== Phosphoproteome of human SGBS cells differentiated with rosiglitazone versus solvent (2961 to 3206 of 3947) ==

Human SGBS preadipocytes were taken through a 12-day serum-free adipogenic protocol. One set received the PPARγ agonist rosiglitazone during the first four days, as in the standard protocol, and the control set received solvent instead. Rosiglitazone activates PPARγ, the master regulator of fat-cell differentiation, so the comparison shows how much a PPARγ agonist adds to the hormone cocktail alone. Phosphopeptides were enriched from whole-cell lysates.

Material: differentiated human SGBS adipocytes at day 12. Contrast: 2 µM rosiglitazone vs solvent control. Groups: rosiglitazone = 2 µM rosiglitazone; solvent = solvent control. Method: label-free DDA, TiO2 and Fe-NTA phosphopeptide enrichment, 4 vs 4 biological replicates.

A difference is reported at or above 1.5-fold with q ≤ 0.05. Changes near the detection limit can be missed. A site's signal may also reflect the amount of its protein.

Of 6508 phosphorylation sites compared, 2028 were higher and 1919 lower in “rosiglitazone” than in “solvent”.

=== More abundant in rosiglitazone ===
PPP1R12C S407 (Protein phosphatase 1 regulatory subunit 12C) [Q9BZL4]: 2.1x, 4/4 agree; ARHGEF5 S1125 (Rho guanine nucleotide exchange factor 5) [Q12774]: 2.1x, 4/4 agree; FXR2 S453 (RNA-binding protein FXR2) [P51116]: 2.1x, 4/4 agree; NSUN2 S452 and/or T453 (RNA cytosine C(5)-methyltransferase NSUN2) [Q08J23]: 2.1x, 4/4 agree; CAVIN1 T302 (Caveolae-associated protein 1) [Q6NZI2]: 2.1x, 4/4 agree; SHROOM1 S188 (Protein Shroom1) [Q2M3G4]: 2.1x, 4/4 agree; MED1 S772 (Mediator of RNA polymerase II transcription subunit 1) [Q15648]: 2.1x, 4/4 agree; DENND4C S1125 (DENN domain-containing protein 4C) [Q5VZ89]: 2.1x, 4/4 agree; PEBP1 S52 (Phosphatidylethanolamine-binding protein 1) [P30086]: 2.1x, 4/4 agree; PML S40 (Protein PML) [P29590]: 2.1x, 2/2 agree.
RANGAP1 S435 (Ran GTPase-activating protein 1) [P46060]: 2.1x, 4/4 agree; SYMPK T1246 (Symplekin) [Q92797]: 2.1x, 4/4 agree; NFAT5 S560 (Nuclear factor of activated T-cells 5) [O94916]: 2.1x, 4/4 agree; AKT1S1 S212 (Proline-rich AKT1 substrate 1) [Q96B36]: 2.1x, 4/4 agree; MPRIP S619 (Myosin phosphatase Rho-interacting protein) [Q6WCQ1]: 2.1x, 4/4 agree; AKAP12 T289 (A-kinase anchor protein 12) [Q02952]: 2.1x, 4/4 agree; NAV1 S541 (Neuron navigator 1) [Q8NEY1]: 2.1x, 4/4 agree; DENND4A S1589 (C-myc promoter-binding protein) [Q7Z401]: 2.1x, 4/4 agree; USP20 S134 (Ubiquitin carboxyl-terminal hydrolase 20) [Q9Y2K6]: 2.1x, 4/4 agree; CDC42EP1 S195 (Cdc42 effector protein 1) [Q00587]: 2.1x, 4/4 agree.
SNIP1 S52 (Smad nuclear-interacting protein 1) [Q8TAD8]: 2.1x, 4/4 agree; SPTAN1 S1217 (Spectrin alpha chain, non-erythrocytic 1) [Q13813]: 2.1x, 4/4 agree; PEX19 S147 and/or S149 (Peroxisomal biogenesis factor 19) [P40855]: 2.1x, 4/4 agree; PRMT3 S25 and/or S27 (Protein arginine N-methyltransferase 3) [O60678]: 2.1x, 4/4 agree; DFFA S315 (DNA fragmentation factor subunit alpha) [O00273]: 2.1x, 4/4 agree; EPB41L2 S55 (Band 4.1-like protein 2) [O43491]: 2.1x, 4/4 agree; PANK2 T182 (Pantothenate kinase 2, mitochondrial) [Q9BZ23]: 2.1x, 4/4 agree; ANKS1A S887 (Ankyrin repeat and SAM domain-containing protein 1A) [Q92625]: 2.1x, 4/4 agree; GIT1 S385 and/or S388 (ARF GTPase-activating protein GIT1) [Q9Y2X7]: 2.1x, 4/4 agree; RETREG3 T440 (Reticulophagy regulator 3) [Q86VR2]: 2.1x, 4/4 agree.
NHERF1 S280 (Na(+)/H(+) exchange regulatory cofactor NHE-RF1) [O14745]: 2.1x, 4/4 agree; PRRC2A S1386 (Protein PRRC2A) [P48634]: 2.1x, 4/4 agree; NONO T428 (Non-POU domain-containing octamer-binding protein) [Q15233]: 2.1x, 4/4 agree; CLASP1 S646 (CLIP-associating protein 1) [Q7Z460]: 2.1x, 4/4 agree; FCHO2 S478 (F-BAR domain only protein 2) [Q0JRZ9]: 2.1x, 4/4 agree; BCL9L S25 (B-cell CLL/lymphoma 9-like protein) [Q86UU0]: 2.1x, 4/4 agree; RETREG3 S320 (Reticulophagy regulator 3) [Q86VR2]: 2.1x, 4/4 agree; FAM83H S870 (Protein FAM83H) [Q6ZRV2]: 2.1x, 4/4 agree; PALM2AKAP2 S951 (PALM2-AKAP2 fusion protein) [Q9Y2D5]: 2.1x, 4/4 agree; MCM2 S27 (DNA replication licensing factor MCM2) [P49736]: 2.1x, 4/4 agree.
NKAP S149 (NF-kappa-B-activating protein) [Q8N5F7]: 2.1x, 4/4 agree; GATAD2A T49 (Transcriptional repressor p66-alpha) [Q86YP4]: 2.1x, 4/4 agree; YY1 S247 (Transcriptional repressor protein YY1) [P25490]: 2.1x, 4/4 agree; UBR4 S2912 (E3 ubiquitin-protein ligase UBR4) [Q5T4S7]: 2.1x, 3/3 agree; OSBPL1A S499 (Oxysterol-binding protein-related protein 1) [Q9BXW6]: 2.1x, 4/4 agree; MTMR3 S647 (Phosphatidylinositol-3,5-bisphosphate 3-phosphatase MTMR3) [Q13615]: 2.1x, 4/4 agree; CALD1 S789 (Caldesmon) [Q05682]: 2.1x, 4/4 agree; LMNA S22 (Prelamin-A/C) [P02545]: 2.1x, 4/4 agree; TSC2 S1132 (Tuberin) [P49815]: 2x, 4/4 agree; PUM1 S709 (Pumilio homolog 1) [Q14671]: 2x, 4/4 agree.
RTN4 S184 (Reticulon-4) [Q9NQC3]: 2x, 4/4 agree; DIDO1 S1040 (Death-inducer obliterator 1) [Q9BTC0]: 2x, 4/4 agree; SPTBN1 T2159 and/or S2160 (Spectrin beta chain, non-erythrocytic 1) [Q01082]: 2x, 4/4 agree; SAFB S604 (Scaffold attachment factor B1) [Q15424]: 2x, 4/4 agree; PATL1 S179 (Protein PAT1 homolog 1) [Q86TB9]: 2x, 4/4 agree; ARHGAP17 S575 (Rho GTPase-activating protein 17) [Q68EM7]: 2x, 4/4 agree; RPTOR S722 (Regulatory-associated protein of mTOR) [Q8N122]: 2x, 4/4 agree; SRRT S540 (Serrate RNA effector molecule homolog) [Q9BXP5]: 2x, 4/4 agree; DENND4A S1587 (C-myc promoter-binding protein) [Q7Z401]: 2x, 4/4 agree; DENR T69 (Density-regulated protein) [O43583]: 2x, 4/4 agree.
USP15 S229 (Ubiquitin carboxyl-terminal hydrolase 15) [Q9Y4E8]: 2x, 4/4 agree; SSH1 S937 (Protein phosphatase Slingshot homolog 1) [Q8WYL5]: 2x, 4/4 agree; ARHGEF7 S694 (Rho guanine nucleotide exchange factor 7) [Q14155]: 2x, 4/4 agree; EIF3B S164 (Eukaryotic translation initiation factor 3 subunit B) [P55884]: 2x, 4/4 agree; HSP90AB1 S255 (Heat shock protein HSP 90-beta) [P08238]: 2x, 4/4 agree; GOLGA4 S41 (Golgin subfamily A member 4) [Q13439]: 2x, 4/4 agree; ARHGAP17 T682 (Rho GTPase-activating protein 17) [Q68EM7]: 2x, 4/4 agree; DEK S32 (Protein DEK) [P35659]: 2x, 4/4 agree; KIAA1191 S183 (Putative monooxygenase p33MONOX) [Q96A73]: 2x, 4/4 agree; SLC35C2 S335 and/or S336 (Solute carrier family 35 member C2) [Q9NQQ7]: 2x, 4/4 agree.
BAG6 S113 (Large proline-rich protein BAG6) [P46379]: 2x, 4/4 agree; EPS15 S814 (Epidermal growth factor receptor substrate 15) [P42566]: 2x, 4/4 agree; SEC16A S1369 (Protein transport protein Sec16A) [O15027]: 2x, 4/4 agree; SF3B1 T278 (Splicing factor 3B subunit 1) [O75533]: 2x, 4/4 agree; BIN1 S296 (Myc box-dependent-interacting protein 1) [O00499]: 2x, 4/4 agree; TCEA3 S115 (Transcription elongation factor A protein 3) [O75764]: 2x, 4/4 agree; EHD2 S470 (EH domain-containing protein 2) [Q9NZN4]: 2x, 4/4 agree; RABL6 S596 and/or T599 (Rab-like protein 6) [Q3YEC7]: 2x, 4/4 agree; HNRNPH1 T107 (Heterogeneous nuclear ribonucleoprotein H) [P31943]: 2x, 4/4 agree; SH3PXD2A S644 (SH3 and PX domain-containing protein 2A) [Q5TCZ1]: 2x, 4/4 agree.
G3BP1 S232 (Ras GTPase-activating protein-binding protein 1) [Q13283]: 2x, 4/4 agree; KIF13A S1698 (Kinesin-like protein KIF13A) [Q9H1H9]: 2x, 4/4 agree; DLG5 S1666 (Disks large homolog 5) [Q8TDM6]: 2x, 4/4 agree; HNRNPH1 S104 (Heterogeneous nuclear ribonucleoprotein H) [P31943]: 2x, 4/4 agree; TP53BP1 S1114 (TP53-binding protein 1) [Q12888]: 2x, 4/4 agree; SRSF11 S434 (Serine/arginine-rich splicing factor 11) [Q05519]: 2x, 4/4 agree; NAF1 S315 (H/ACA ribonucleoprotein complex non-core subunit NAF1) [Q96HR8]: 2x, 4/4 agree; MME S6 (Neprilysin) [P08473]: 2x, 4/4 agree; MAP1B S1016 (Microtubule-associated protein 1B) [P46821]: 2x, 4/4 agree; IRS2 S577 (Insulin receptor substrate 2) [Q9Y4H2]: 2x, 4/4 agree.
WDR44 T349 (WD repeat-containing protein 44) [Q5JSH3]: 2x, 4/4 agree; TCOF1 S1350 (Treacle protein) [Q13428]: 2x, 4/4 agree; STRN3 S229 (Striatin-3) [Q13033]: 2x, 4/4 agree; ATP6V0A2 S695 (V-type proton ATPase 116 kDa subunit a 2) [Q9Y487]: 2x, 4/4 agree; TCOF1 S1257 (Treacle protein) [Q13428]: 2x, 4/4 agree; ACIN1 S838 (Apoptotic chromatin condensation inducer in the nucleus) [Q9UKV3]: 2x, 4/4 agree; PAK2 S141 (Serine/threonine-protein kinase PAK 2) [Q13177]: 2x, 4/4 agree; SMARCC2 S286 (SWI/SNF complex subunit SMARCC2) [Q8TAQ2]: 2x, 4/4 agree; NAV1 S452 (Neuron navigator 1) [Q8NEY1]: 2x, 4/4 agree; ARFGEF2 S1528 (Brefeldin A-inhibited guanine nucleotide-exchange protein 2) [Q9Y6D5]: 2x, 4/4 agree.
NCBP3 S25 (Nuclear cap-binding protein subunit 3) [Q53F19]: 2x, 4/4 agree; VCL S434 (Vinculin) [P18206]: 2x, 4/4 agree; PTPN12 S507 (Tyrosine-protein phosphatase non-receptor type 12) [Q05209]: 2x, 4/4 agree; TNKS1BP1 S429 (182 kDa tankyrase-1-binding protein) [Q9C0C2]: 2x, 4/4 agree; ZZEF1 S1518 (Zinc finger ZZ-type and EF-hand domain-containing protein 1) [O43149]: 2x, 4/4 agree; GFPT1 S261 (Glutamine--fructose-6-phosphate aminotransferase [isomerizing] 1) [Q06210]: 2x, 4/4 agree; NOB1 S201 (RNA-binding protein NOB1) [Q9ULX3]: 2x, 4/4 agree; HNRNPU S271 (Heterogeneous nuclear ribonucleoprotein U) [Q00839]: 2x, 4/4 agree; CCNYL1 S121 (Cyclin-Y-like protein 1) [Q8N7R7]: 2x, 4/4 agree; ARK2N S143 (Protein ARK2N) [Q96B23]: 2x, 4/4 agree.
AHNAK T490 (Neuroblast differentiation-associated protein AHNAK) [Q09666]: 2x, 4/4 agree; SRRM2 S1124 (Serine/arginine repetitive matrix protein 2) [Q9UQ35]: 2x, 4/4 agree; HNRNPH1 T100 (Heterogeneous nuclear ribonucleoprotein H) [P31943]: 2x, 4/4 agree; SH2B3 S150 (SH2B adapter protein 3) [Q9UQQ2]: 2x, 4/4 agree; ESYT1 S1034 (Extended synaptotagmin-1) [Q9BSJ8]: 2x, 4/4 agree; IBTK S1045 (Inhibitor of Bruton tyrosine kinase) [Q9P2D0]: 2x, 4/4 agree; SMG9 S53 (Nonsense-mediated mRNA decay factor SMG9) [Q9H0W8]: 2x, 4/4 agree; ATXN2 S667 and/or S669 (Ataxin-2) [Q99700]: 2x, 4/4 agree; BCR S462 (Breakpoint cluster region protein) [P11274]: 2x, 4/4 agree; BCR S461 (Breakpoint cluster region protein) [P11274]: 2x, 4/4 agree.
PRPSAP2 S219 (Phosphoribosyl pyrophosphate synthase-associated protein 2) [O60256]: 2x, 4/4 agree; SRSF6 S303 (Serine/arginine-rich splicing factor 6) [Q13247]: 1.9x, 4/4 agree; PKN2 T816 (Serine/threonine-protein kinase N2) [Q16513]: 1.9x, 4/4 agree.

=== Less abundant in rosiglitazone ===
PXN S106 (Paxillin) [P49023]: 2x, 4/4 agree; ARAF S250 (Serine/threonine-protein kinase A-Raf) [P10398]: 2x, 4/4 agree; RAPH1 S5 and/or S17 (Ras-associated and pleckstrin homology domains-containing protein 1) [Q70E73]: 2x, 4/4 agree; AKAP12 S1395 (A-kinase anchor protein 12) [Q02952]: 2x, 4/4 agree; DACT3 S165 (Dapper homolog 3) [Q96B18]: 2x, 4/4 agree; CEP43 S156 (Centrosomal protein 43) [O95684]: 2x, 4/4 agree; RBM17 S229 (Splicing factor 45) [Q96I25]: 2x, 4/4 agree; PRPF38B S527 and/or S529 (Pre-mRNA-splicing factor 38B) [Q5VTL8]: 2x, 4/4 agree; VIM S325 (Vimentin) [P08670]: 2x, 4/4 agree; MAP1A S527 (Microtubule-associated protein 1A) [P78559]: 2x, 4/4 agree; MYO9B S1972 (Unconventional myosin-IXb) [Q13459]: 2x, 4/4 agree; MAP1B S1452 (Microtubule-associated protein 1B) [P46821]: 2x, 3/3 agree; MAPK1 T185 (Mitogen-activated protein kinase 1) [P28482]: 2x, 4/4 agree; TCOF1 S369 (Treacle protein) [Q13428]: 2x, 3/3 agree; ARCN1 S253 (Coatomer subunit delta) [P48444]: 2x, 2/2 agree; TANC2 S169 and/or T171 (Protein TANC2) [Q9HCD6]: 1.9x, 4/4 agree; NIBAN2 S624 (Protein Niban 2) [Q96TA1]: 1.9x, 4/4 agree; SH3PXD2A S651 (SH3 and PX domain-containing protein 2A) [Q5TCZ1]: 1.9x, 4/4 agree; LMO7 S805 (LIM domain only protein 7) [Q8WWI1]: 1.9x, 4/4 agree; CCNY S83 (Cyclin-Y) [Q8ND76]: 1.9x, 4/4 agree; BCAR3 S317 (Breast cancer anti-estrogen resistance protein 3) [O75815]: 1.9x, 4/4 agree; CLASP1 T711 (CLIP-associating protein 1) [Q7Z460]: 1.9x, 4/4 agree; MAPK3 Y204 (Mitogen-activated protein kinase 3) [P27361]: 1.9x, 4/4 agree; MAP7D1 S112 (MAP7 domain-containing protein 1) [Q3KQU3]: 1.9x, 4/4 agree; NOP56 S519 (Nucleolar protein 56) [O00567]: 1.9x, 4/4 agree; SRA1 S75 (Steroid receptor RNA activator 1) [Q9HD15]: 1.9x, 4/4 agree; ARHGEF17 S461 and/or S463 (Rho guanine nucleotide exchange factor 17) [Q96PE2]: 1.9x, 4/4 agree.
CALU S44 (Calumenin) [O43852]: 1.9x, 4/4 agree; FMNL1 S624 (Formin-like protein 1) [O95466]: 1.9x, 2/2 agree; PPP1R12A S995 (Protein phosphatase 1 regulatory subunit 12A) [O14974]: 1.9x, 3/3 agree; BICD2 S582 (Protein bicaudal D homolog 2) [Q8TD16]: 1.9x, 4/4 agree; MAP1A S526 (Microtubule-associated protein 1A) [P78559]: 1.9x, 4/4 agree; CDK12 T1076 (Cyclin-dependent kinase 12) [Q9NYV4]: 1.9x, 4/4 agree; TCEA1 S97 (Transcription elongation factor A protein 1) [P23193]: 1.9x, 4/4 agree; CANX S564 (Calnexin) [P27824]: 1.9x, 4/4 agree; SRF S224 and/or S228 (Serum response factor) [P11831]: 1.9x, 4/4 agree; CCAR2 S678 (Cell cycle and apoptosis regulator protein 2) [Q8N163]: 1.9x, 4/4 agree; CCAR2 S675 (Cell cycle and apoptosis regulator protein 2) [Q8N163]: 1.9x, 4/4 agree; FILIP1L T986 (Filamin A-interacting protein 1-like) [Q4L180]: 1.9x, 4/4 agree; SIPA1L1 S1549 (Signal-induced proliferation-associated 1-like protein 1) [O43166]: 1.9x, 4/4 agree; ACTN1 S890 (Alpha-actinin-1) [P12814]: 1.9x, 2/2 agree; ADGRL2 S1374 (Adhesion G protein-coupled receptor L2) [O95490]: 1.9x, 3/3 agree; PXN S83 (Paxillin) [P49023]: 1.9x, 4/4 agree; NEXN S365 (Nexilin) [Q0ZGT2]: 1.9x, 4/4 agree; ERC1 S14 (ELKS/Rab6-interacting/CAST family member 1) [Q8IUD2]: 1.9x, 3/3 agree; PHLDB1 S520 (Pleckstrin homology-like domain family B member 1) [Q86UU1]: 1.9x, 4/4 agree; VCL S290 (Vinculin) [P18206]: 1.9x, 4/4 agree; MPRIP S220 (Myosin phosphatase Rho-interacting protein) [Q6WCQ1]: 1.9x, 4/4 agree; STX7 S126 (Syntaxin-7) [O15400]: 1.9x, 4/4 agree; STX7 S131 and/or S137 (Syntaxin-7) [O15400]: 1.9x, 4/4 agree; LARP1 S824 (La-related protein 1) [Q6PKG0]: 1.9x, 4/4 agree; SIPA1L1 T1551 (Signal-induced proliferation-associated 1-like protein 1) [O43166]: 1.9x, 4/4 agree; ARHGAP35 Y1105 (Rho GTPase-activating protein 35) [Q9NRY4]: 1.9x, 4/4 agree; PKN1 S916 (Serine/threonine-protein kinase N1) [Q16512]: 1.9x, 4/4 agree.
EIF3B S95 (Eukaryotic translation initiation factor 3 subunit B) [P55884]: 1.9x, 4/4 agree; ERBIN T485 (Erbin) [Q96RT1]: 1.9x, 4/4 agree; SURF6 S138 (Surfeit locus protein 6) [O75683]: 1.9x, 4/4 agree; MAF1 S75 (Repressor of RNA polymerase III transcription MAF1 homolog) [Q9H063]: 1.9x, 4/4 agree; PGRMC2 S208 (Membrane-associated progesterone receptor component 2) [O15173]: 1.9x, 4/4 agree; ARAF T253 (Serine/threonine-protein kinase A-Raf) [P10398]: 1.9x, 4/4 agree; CTTN T399 (Src substrate cortactin) [Q14247]: 1.9x, 4/4 agree; PHLDB1 T522 (Pleckstrin homology-like domain family B member 1) [Q86UU1]: 1.9x, 4/4 agree; RSF1 S748 (Remodeling and spacing factor 1) [Q96T23]: 1.9x, 4/4 agree; PPP1R18 S432 (Phostensin) [Q6NYC8]: 1.9x, 3/3 agree; ADD3 S683 (Gamma-adducin) [Q9UEY8]: 1.9x, 4/4 agree; SCAF4 S154 (SR-related and CTD-associated factor 4) [O95104]: 1.9x, 4/4 agree; LIMCH1 S226 (LIM and calponin homology domains-containing protein 1) [Q9UPQ0]: 1.9x, 4/4 agree; HELZ S1614 and/or S1620 (Probable helicase with zinc finger domain) [P42694]: 1.9x, 4/4 agree; PRICKLE2 S806 (Prickle-like protein 2) [Q7Z3G6]: 1.9x, 4/4 agree; FILIP1L S791 (Filamin A-interacting protein 1-like) [Q4L180]: 1.9x, 4/4 agree; ARHGAP21 S924 (Rho GTPase-activating protein 21) [Q5T5U3]: 1.9x, 4/4 agree; CARMIL1 S967 (F-actin-uncapping protein LRRC16A) [Q5VZK9]: 1.9x, 4/4 agree; ASAP3 S286 (Arf-GAP with SH3 domain, ANK repeat and PH domain-containing protein 3) [Q8TDY4]: 1.9x, 4/4 agree; PLCL1 T556 (Inactive phospholipase C-like protein 1) [Q15111]: 1.9x, 4/4 agree; RAB11FIP2 S227 (Rab11 family-interacting protein 2) [Q7L804]: 1.9x, 4/4 agree; MAP7D1 S93 (MAP7 domain-containing protein 1) [Q3KQU3]: 1.9x, 4/4 agree; JCAD S983 (Junctional cadherin 5-associated protein) [Q9P266]: 1.9x, 4/4 agree; TCOF1 S381 (Treacle protein) [Q13428]: 1.9x, 4/4 agree; STIM1 S575 (Stromal interaction molecule 1) [Q13586]: 1.9x, 4/4 agree; ISCU S29 (Iron-sulfur cluster assembly enzyme ISCU) [Q9H1K1]: 1.9x, 4/4 agree; MAP1A S2022 (Microtubule-associated protein 1A) [P78559]: 1.9x, 4/4 agree.
RRAS2 T190 (Ras-related protein R-Ras2) [P62070]: 1.9x, 4/4 agree; DOCK5 S1834 (Dedicator of cytokinesis protein 5) [Q9H7D0]: 1.9x, 4/4 agree; MAP1A S2099 (Microtubule-associated protein 1A) [P78559]: 1.9x, 4/4 agree; SLC1A3 S512 (Excitatory amino acid transporter 1) [P43003]: 1.9x, 4/4 agree; MYO9B T1271 (Unconventional myosin-IXb) [Q13459]: 1.9x, 4/4 agree; TP53BP1 S1068 (TP53-binding protein 1) [Q12888]: 1.9x, 4/4 agree; MAP4 S510 (Microtubule-associated protein 4) [P27816]: 1.9x, 4/4 agree; LARP6 S447 (La-related protein 6) [Q9BRS8]: 1.9x, 4/4 agree; IRS2 S1203 (Insulin receptor substrate 2) [Q9Y4H2]: 1.9x, 4/4 agree; MATR3 S598 (Matrin-3) [P43243]: 1.9x, 4/4 agree; NHSL3 S959 (NHS-like protein 3) [Q9P206]: 1.9x, 3/3 agree; MAP7D1 T97 (MAP7 domain-containing protein 1) [Q3KQU3]: 1.9x, 4/4 agree; LARP1 T526 (La-related protein 1) [Q6PKG0]: 1.9x, 4/4 agree; TRIM28 S473 (Transcription intermediary factor 1-beta) [Q13263]: 1.9x, 4/4 agree; MYO18A S1974 (Unconventional myosin-XVIIIa) [Q92614]: 1.9x, 4/4 agree; SLTM S289 (SAFB-like transcription modulator) [Q9NWH9]: 1.9x, 4/4 agree; ATP2A2 S663 (Sarcoplasmic/endoplasmic reticulum calcium ATPase 2) [P16615]: 1.9x, 4/4 agree; ADD1 S427 (Alpha-adducin) [P35611]: 1.8x, 4/4 agree; DAB2 S467 (Disabled homolog 2) [P98082]: 1.8x, 4/4 agree; PHLDB1 S526 (Pleckstrin homology-like domain family B member 1) [Q86UU1]: 1.8x, 4/4 agree; CCDC9 T381 and/or T385 (Coiled-coil domain-containing protein 9) [Q9Y3X0]: 1.8x, 4/4 agree; MAP1A S2019 (Microtubule-associated protein 1A) [P78559]: 1.8x, 4/4 agree; CRTC1 S151 (CREB-regulated transcription coactivator 1) [Q6UUV9]: 1.8x, 4/4 agree; PML S408 (Protein PML) [P29590]: 1.8x, 4/4 agree; MAP1A T1656 (Microtubule-associated protein 1A) [P78559]: 1.8x, 4/4 agree; MAPK1 T190 (Mitogen-activated protein kinase 1) [P28482]: 1.8x, 4/4 agree; SCAF8 T619 (SR-related and CTD-associated factor 8) [Q9UPN6]: 1.8x, 4/4 agree.
ANXA2 T123 (Annexin A2) [P07355]: 1.8x, 4/4 agree; CDC42EP1 T367 (Cdc42 effector protein 1) [Q00587]: 1.8x, 4/4 agree; PCBP2 T179 (Poly(rC)-binding protein 2) [Q15366]: 1.8x, 4/4 agree; MAP1A S1069 (Microtubule-associated protein 1A) [P78559]: 1.8x, 4/4 agree; MYO9B S1267 (Unconventional myosin-IXb) [Q13459]: 1.8x, 4/4 agree; ADGRL2 S1430 and/or Y1433 (Adhesion G protein-coupled receptor L2) [O95490]: 1.8x, 4/4 agree; SPAST S245 (Spastin) [Q9UBP0]: 1.8x, 4/4 agree; PLEC S4386 (Plectin) [Q15149]: 1.8x, 4/4 agree; CDC42BPA S1545 (Serine/threonine-protein kinase MRCK alpha) [Q5VT25]: 1.8x, 4/4 agree; MIDEAS S461 (Mitotic deacetylase-associated SANT domain protein) [Q6PJG2]: 1.8x, 4/4 agree; REPS1 S537 (RalBP1-associated Eps domain-containing protein 1) [Q96D71]: 1.8x, 4/4 agree; TOR1AIP1 T220 (Torsin-1A-interacting protein 1) [Q5JTV8]: 1.8x, 4/4 agree; SH3PXD2B S675 (SH3 and PX domain-containing protein 2B) [A1X283]: 1.8x, 4/4 agree; SLC20A2 S259 (Sodium-dependent phosphate transporter 2) [Q08357]: 1.8x, 4/4 agree; PARP4 T1494 (Protein mono-ADP-ribosyltransferase PARP4) [Q9UKK3]: 1.8x, 4/4 agree.